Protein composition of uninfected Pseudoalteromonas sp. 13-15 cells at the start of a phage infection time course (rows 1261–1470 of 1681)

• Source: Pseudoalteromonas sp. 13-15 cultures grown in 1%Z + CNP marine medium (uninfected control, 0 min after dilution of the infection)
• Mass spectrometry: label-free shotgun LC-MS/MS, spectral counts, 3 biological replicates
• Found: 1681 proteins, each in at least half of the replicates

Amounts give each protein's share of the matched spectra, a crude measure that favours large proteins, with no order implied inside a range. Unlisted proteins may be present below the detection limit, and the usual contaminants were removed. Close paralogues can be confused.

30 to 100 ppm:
{"gene or accession": "ATS72_00085", "protein name": "flagellar biosynthesis protein FlgT"}
{"gene or accession": "ATS72_00200", "protein name": "flagellar protein FliS"}
{"gene or accession": "ATS72_00270", "protein name": "flagellin"}
{"gene or accession": "ATS72_00275", "protein name": "sigma-54-dependent Fis family transcriptional regulator"}
{"gene or accession": "ATS72_00325", "protein name": "flagellar hook-length control protein FliK"}
{"gene or accession": "ATS72_00390", "protein name": "response regulator"}
{"gene or accession": "ATS72_00415", "protein name": "chemotaxis protein"}
{"gene or accession": "ATS72_00535", "protein name": "pilus assembly protein PilX"}
{"gene or accession": "ATS72_00620", "protein name": "ribosome maturation factor RimM"}
{"gene or accession": "ATS72_00695", "protein name": "hypothetical protein"}
{"gene or accession": "ATS72_00705", "protein name": "hypothetical protein"}
{"gene or accession": "ATS72_00730", "protein name": "hypothetical protein"}
{"gene or accession": "ATS72_00735", "protein name": "N-acetyltransferase"}
{"gene or accession": "ATS72_00980", "protein name": "monovalent cation/H+ antiporter subunit A"}
{"gene or accession": "ATS72_00995", "protein name": "Na+/H+ antiporter subunit E"}
{"gene or accession": "ATS72_01030", "protein name": "octanoyltransferase"}
{"gene or accession": "ATS72_01035", "protein name": "hypothetical protein"}
{"gene or accession": "ATS72_01065", "protein name": "ribosome silencing factor RsfS"}
{"gene or accession": "ATS72_01135", "protein name": "apolipoprotein N-acyltransferase"}
{"gene or accession": "ATS72_01160", "protein name": "tungsten formylmethanofuran dehydrogenase"}
{"gene or accession": "ATS72_01280", "protein name": "hypothetical protein"}
{"gene or accession": "ATS72_01310", "protein name": "sulfate transporter CysZ"}
{"gene or accession": "ATS72_01320", "protein name": "bifunctional diguanylate cyclase/phosphodiesterase"}
{"gene or accession": "ATS72_01370", "protein name": "DNA ligase (NAD(+)) LigA"}
{"gene or accession": "ATS72_01570", "protein name": "RNA polymerase subunit sigma-70"}
{"gene or accession": "ATS72_01585", "protein name": "amino acid decarboxylase"}
{"gene or accession": "ATS72_01595", "protein name": "resolvase"}
{"gene or accession": "ATS72_01745", "protein name": "cation transporter"}
{"gene or accession": "ATS72_01755", "protein name": "RND transporter"}
{"gene or accession": "ATS72_01795", "protein name": "electron transport complex subunit RsxE"}
{"gene or accession": "ATS72_01955", "protein name": "hypothetical protein"}
{"gene or accession": "ATS72_02145", "protein name": "hypothetical protein"}
{"gene or accession": "ATS72_02345", "protein name": "ATP-binding protein"}
{"gene or accession": "ATS72_02520", "protein name": "O-antigen polymerase"}
{"gene or accession": "ATS72_02535", "protein name": "hypothetical protein"}
{"gene or accession": "ATS72_03020", "protein name": "recombination factor protein RarA"}
{"gene or accession": "ATS72_03125", "protein name": "peptidase M28"}
{"gene or accession": "ATS72_03410", "protein name": "transcriptional repressor"}
{"gene or accession": "ATS72_03420", "protein name": "LexA regulated protein"}
{"gene or accession": "ATS72_03745", "protein name": "5-(carboxyamino)imidazole ribonucleotide synthase"}
{"gene or accession": "ATS72_03775", "protein name": "SIMPL domain-containing protein"}
{"gene or accession": "ATS72_03780", "protein name": "hypothetical protein"}
{"gene or accession": "ATS72_03805", "protein name": "DNA-binding transcriptional regulator"}
{"gene or accession": "ATS72_03965", "protein name": "HNH endonuclease"}
{"gene or accession": "ATS72_04015", "protein name": "methylcrotonoyl-CoA carboxylase"}
{"gene or accession": "ATS72_04035", "protein name": "succinyl-CoA--3-ketoacid-CoA transferase"}
{"gene or accession": "ATS72_04230", "protein name": "quinol oxidase"}
{"gene or accession": "ATS72_04675", "protein name": "hypothetical protein"}
{"gene or accession": "ATS72_04685", "protein name": "phosphorelay protein"}
{"gene or accession": "ATS72_04705", "protein name": "Fe-S-binding ATPase"}
{"gene or accession": "ATS72_04740", "protein name": "bifunctional isocitrate dehydrogenase kinase/phosphatase"}
{"gene or accession": "ATS72_05010", "protein name": "hypothetical protein"}
{"gene or accession": "ATS72_05030", "protein name": "hypothetical protein"}
{"gene or accession": "ATS72_05125", "protein name": "LacI family transcriptional regulator"}
{"gene or accession": "ATS72_05240", "protein name": "metallophosphatase"}
{"gene or accession": "ATS72_05265", "protein name": "ABC transporter substrate-binding protein"}
{"gene or accession": "ATS72_05305", "protein name": "hypothetical protein"}
{"gene or accession": "ATS72_05385", "protein name": "hypothetical protein"}
{"gene or accession": "ATS72_05440", "protein name": "TonB-dependent receptor"}
{"gene or accession": "ATS72_05495", "protein name": "universal stress protein UspE"}
{"gene or accession": "ATS72_05540", "protein name": "metallophosphatase"}
{"gene or accession": "ATS72_05560", "protein name": "hypothetical protein"}
{"gene or accession": "ATS72_05645", "protein name": "protein TolA"}
{"gene or accession": "ATS72_05650", "protein name": "protein TolR"}
{"gene or accession": "ATS72_05970", "protein name": "hypothetical protein"}
{"gene or accession": "ATS72_06020", "protein name": "hypothetical protein"}
{"gene or accession": "ATS72_06135", "protein name": "N-acetyltransferase"}
{"gene or accession": "ATS72_06175", "protein name": "outer membrane protein assembly factor"}
{"gene or accession": "ATS72_06230", "protein name": "competence protein ComFB"}
{"gene or accession": "ATS72_06380", "protein name": "patatin"}
{"gene or accession": "ATS72_06410", "protein name": "DNA polymerase III subunit alpha"}
{"gene or accession": "ATS72_06460", "protein name": "beta-hydroxyacyl-ACP dehydratase"}
{"gene or accession": "ATS72_06555", "protein name": "TIGR01620 family protein"}
{"gene or accession": "ATS72_06580", "protein name": "phage shock protein operon transcriptional activator"}
{"gene or accession": "ATS72_06600", "protein name": "ABC transporter ATP-binding protein"}
{"gene or accession": "ATS72_06840", "protein name": "DNA-binding response regulator"}
{"gene or accession": "ATS72_06845", "protein name": "sensor histidine kinase"}
{"gene or accession": "ATS72_06860", "protein name": "sporulation control protein Spo0M"}
{"gene or accession": "ATS72_06960", "protein name": "fatty acid metabolism regulator"}
{"gene or accession": "ATS72_07430", "protein name": "hypothetical protein"}
{"gene or accession": "ATS72_07540", "protein name": "NADH:ubiquinone reductase (Na(+)-transporting) subunit E"}
{"gene or accession": "ATS72_07545", "protein name": "NADH:ubiquinone reductase (Na(+)-transporting) subunit D"}
{"gene or accession": "ATS72_07650", "protein name": "transcriptional regulator"}
{"gene or accession": "ATS72_07735", "protein name": "efflux transporter periplasmic adaptor subunit"}
{"gene or accession": "ATS72_07810", "protein name": "hypothetical protein"}
{"gene or accession": "ATS72_07900", "protein name": "glycerol-3-phosphate acyltransferase"}
{"gene or accession": "ATS72_07925", "protein name": "LysR family transcriptional regulator"}
{"gene or accession": "ATS72_07950", "protein name": "rhomboid family intramembrane serine protease GlpG"}
{"gene or accession": "ATS72_07960", "protein name": "L-threonine 3-dehydrogenase"}
{"gene or accession": "ATS72_08040", "protein name": "lytic transglycosylase F"}
{"gene or accession": "ATS72_08050", "protein name": "inosine/guanosine kinase"}
{"gene or accession": "ATS72_08080", "protein name": "co-chaperone YbbN"}
{"gene or accession": "ATS72_08140", "protein name": "N utilization substance protein B"}
{"gene or accession": "ATS72_08265", "protein name": "hybrid sensor histidine kinase/response regulator"}
{"gene or accession": "ATS72_08560", "protein name": "monooxygenase"}
{"gene or accession": "ATS72_08595", "protein name": "RND transporter"}
{"gene or accession": "ATS72_08680", "protein name": "5'-methylthioadenosine/S-adenosylhomocysteine nucleosidase"}
{"gene or accession": "ATS72_08695", "protein name": "peptidase M23"}
{"gene or accession": "ATS72_08780", "protein name": "hypothetical protein"}
{"gene or accession": "ATS72_08795", "protein name": "hypothetical protein"}
{"gene or accession": "ATS72_08985", "protein name": "hypothetical protein"}
{"gene or accession": "ATS72_09005", "protein name": "ribosomal protein S6 modification protein"}
{"gene or accession": "ATS72_09055", "protein name": "ADP-ribose diphosphatase"}
{"gene or accession": "ATS72_09075", "protein name": "bifunctional glutamine synthetase adenylyltransferase/deadenyltransferase"}
{"gene or accession": "ATS72_09215", "protein name": "hypothetical protein"}
{"gene or accession": "ATS72_09345", "protein name": "bifunctional 4'-phosphopantothenoylcysteine decarboxylase/phosphopantothenoylcysteine synthetase"}
{"gene or accession": "ATS72_09395", "protein name": "arginine repressor"}
{"gene or accession": "ATS72_09515", "protein name": "divalent metal cation transporter FieF"}
{"gene or accession": "ATS72_09520", "protein name": "tRNA (uridine(34)/cytosine(34)/5- carboxymethylaminomethyluridine(34)-2'-O)- methyltransferase TrmL"}
{"gene or accession": "ATS72_09550", "protein name": "protease"}
{"gene or accession": "ATS72_09610", "protein name": "DNA primase"}
{"gene or accession": "ATS72_09650", "protein name": "diguanylate phosphodiesterase"}
{"gene or accession": "ATS72_09710", "protein name": "porin"}
{"gene or accession": "ATS72_09750", "protein name": "GGDEF domain-containing protein"}
{"gene or accession": "ATS72_09865", "protein name": "paraquat-inducible membrane protein A"}
{"gene or accession": "ATS72_10185", "protein name": "siroheme synthase"}
{"gene or accession": "ATS72_10200", "protein name": "SLC13 family permease"}
{"gene or accession": "ATS72_10205", "protein name": "adenylyl-sulfate kinase"}
{"gene or accession": "ATS72_10250", "protein name": "HAAAP family serine/threonine permease"}
{"gene or accession": "ATS72_10260", "protein name": "S-adenosylmethionine decarboxylase"}
{"gene or accession": "ATS72_10340", "protein name": "glycerol-3-phosphate dehydrogenase"}
{"gene or accession": "ATS72_10695", "protein name": "S9 family peptidase"}
{"gene or accession": "ATS72_10735", "protein name": "ADP compounds hydrolase NudE"}
{"gene or accession": "ATS72_10835", "protein name": "peptidase M28 family protein"}
{"gene or accession": "ATS72_10845", "protein name": "hypothetical protein"}
{"gene or accession": "ATS72_10905", "protein name": "iron donor protein CyaY"}
{"gene or accession": "ATS72_11085", "protein name": "hypothetical protein"}
{"gene or accession": "ATS72_11180", "protein name": "hypothetical protein"}
{"gene or accession": "ATS72_11210", "protein name": "ABC transporter ATP-binding protein"}
{"gene or accession": "ATS72_11285", "protein name": "GntR family transcriptional regulator"}
{"gene or accession": "ATS72_11420", "protein name": "ATP synthase subunit C"}
{"gene or accession": "ATS72_11495", "protein name": "DNA polymerase III subunit beta"}
{"gene or accession": "ATS72_11550", "protein name": "Xaa-Pro dipeptidase"}
{"gene or accession": "ATS72_11595", "protein name": "methionyl-tRNA formyltransferase"}
{"gene or accession": "ATS72_11610", "protein name": "DNA processing protein DprA"}
{"gene or accession": "ATS72_11710", "protein name": "hypothetical protein"}
{"gene or accession": "ATS72_11775", "protein name": "RNA-binding protein"}
{"gene or accession": "ATS72_12005", "protein name": "DUF2057 domain-containing protein"}
{"gene or accession": "ATS72_12150", "protein name": "hypothetical protein"}
{"gene or accession": "ATS72_12175", "protein name": "NADPH-dependent oxidoreductase"}
{"gene or accession": "ATS72_12420", "protein name": "acyltransferase"}
{"gene or accession": "ATS72_12435", "protein name": "OmpA family lipoprotein"}
{"gene or accession": "ATS72_12520", "protein name": "Bor family protein"}
{"gene or accession": "ATS72_12685", "protein name": "molecular chaperone Hsp33"}
{"gene or accession": "ATS72_12780", "protein name": "disulfide bond formation protein"}
{"gene or accession": "ATS72_12855", "protein name": "aspartate--ammonia ligase"}
{"gene or accession": "ATS72_12860", "protein name": "hypothetical protein"}
{"gene or accession": "ATS72_13175", "protein name": "transcriptional regulator"}
{"gene or accession": "ATS72_13235", "protein name": "DNA adenine methylase"}
{"gene or accession": "ATS72_13290", "protein name": "MFS transporter"}
{"gene or accession": "ATS72_13300", "protein name": "EAL domain-containing protein"}
{"gene or accession": "ATS72_13310", "protein name": "MSHA biogenesis protein MshA"}
{"gene or accession": "ATS72_13325", "protein name": "rod shape-determining protein MreC"}
{"gene or accession": "ATS72_13385", "protein name": "tRNA (cytosine(32)/uridine(32)-2'-O)-methyltransferase TrmJ"}
{"gene or accession": "ATS72_13405", "protein name": "iron-sulfur cluster assembly protein IscA"}
{"gene or accession": "ATS72_13555", "protein name": "nucleoside-diphosphate sugar epimerase"}
{"gene or accession": "ATS72_13645", "protein name": "UTP--glucose-1-phosphate uridylyltransferase"}
{"gene or accession": "ATS72_13685", "protein name": "CDP-glycerol--glycerophosphate glycerophosphotransferase"}
{"gene or accession": "ATS72_13740", "protein name": "fructose-bisphosphatase"}
{"gene or accession": "ATS72_14025", "protein name": "toluene tolerance protein"}
{"gene or accession": "ATS72_14235", "protein name": "cell division protein"}
{"gene or accession": "ATS72_14310", "protein name": "N-acetyltransferase"}
{"gene or accession": "ATS72_14480", "protein name": "Xaa-Pro dipeptidase"}
{"gene or accession": "ATS72_14550", "protein name": "LysR family transcriptional regulator"}
{"gene or accession": "ATS72_14560", "protein name": "hybrid sensor histidine kinase/response regulator"}
{"gene or accession": "ATS72_14715", "protein name": "hypothetical protein"}
{"gene or accession": "ATS72_14745", "protein name": "hypothetical protein"}
{"gene or accession": "ATS72_14800", "protein name": "3-methyl-2-oxobutanoate hydroxymethyltransferase"}
{"gene or accession": "ATS72_14855", "protein name": "amidohydrolase"}
{"gene or accession": "ATS72_14955", "protein name": "proteobacterial dedicated sortase system histidine kinase"}
{"gene or accession": "ATS72_15010", "protein name": "hypothetical protein"}
{"gene or accession": "ATS72_15065", "protein name": "exodeoxyribonuclease VII large subunit"}
{"gene or accession": "ATS72_15100", "protein name": "peptide chain release factor 3"}
{"gene or accession": "ATS72_15135", "protein name": "DNA repair protein RadA"}
{"gene or accession": "ATS72_15195", "protein name": "hypothetical protein"}
{"gene or accession": "ATS72_15240", "protein name": "5'/3'-nucleotidase SurE"}
{"gene or accession": "ATS72_15475", "protein name": ""}
{"gene or accession": "ATS72_15485", "protein name": "pyridoxine 5'-phosphate synthase"}
{"gene or accession": "ATS72_15785", "protein name": "betaine-aldehyde dehydrogenase"}
{"gene or accession": "ATS72_15820", "protein name": "arginine N-succinyltransferase"}
{"gene or accession": "ATS72_15880", "protein name": "histidine kinase"}
{"gene or accession": "ATS72_16115", "protein name": "glycosyl transferase family 25"}
{"gene or accession": "ATS72_16280", "protein name": "glucose/galactose MFS transporter"}
{"gene or accession": "ATS72_16340", "protein name": "aspartate-semialdehyde dehydrogenase"}
{"gene or accession": "ATS72_16350", "protein name": "cation transporter"}
{"gene or accession": "ATS72_16425", "protein name": "acyltransferase"}
{"gene or accession": "ATS72_16520", "protein name": "helicase"}
{"gene or accession": "ATS72_16595", "protein name": "hypothetical protein"}
{"gene or accession": "ATS72_16770", "protein name": "transporter"}
{"gene or accession": "ATS72_16825", "protein name": "transcriptional regulator"}
{"gene or accession": "ATS72_16890", "protein name": "sensor histidine kinase"}
{"gene or accession": "ATS72_17005", "protein name": "hypothetical protein"}
{"gene or accession": "ATS72_17220", "protein name": "MFS transporter"}
{"gene or accession": "ATS72_17230", "protein name": "cupric reductase"}
{"gene or accession": "ATS72_17240", "protein name": "recombinase RecQ"}
{"gene or accession": "ATS72_17270", "protein name": "histidine kinase"}
{"gene or accession": "ATS72_17580", "protein name": "hypothetical protein"}
{"gene or accession": "ATS72_17645", "protein name": "aldehyde dehydrogenase"}
{"gene or accession": "ATS72_17890", "protein name": "MFS transporter"}
{"gene or accession": "ATS72_18005", "protein name": "hypothetical protein"}
{"gene or accession": "ATS72_18045", "protein name": "sensor histidine kinase"}
{"gene or accession": "ATS72_18165", "protein name": "patatin family protein"}
{"gene or accession": "ATS72_18455", "protein name": "thymidine kinase"}
{"gene or accession": "ATS72_18490", "protein name": "hypothetical protein"}
{"gene or accession": "ATS72_18520", "protein name": "ATP-binding protein"}
{"gene or accession": "ATS72_18530", "protein name": "thiol-disulfide oxidoreductase"}
{"gene or accession": "ATS72_18550", "protein name": "X-Pro dipeptidase"}
{"gene or accession": "ATS72_18585", "protein name": "arginase"}
{"gene or accession": "CAS1_BOVIN", "protein name": "ALPHA-S1 CASEIN PRECURSOR. - BOS TAURUS (BOVINE)."}
{"gene or accession": "gi|105815", "protein name": "cytokeratin 8 (version 2) - human (pir"}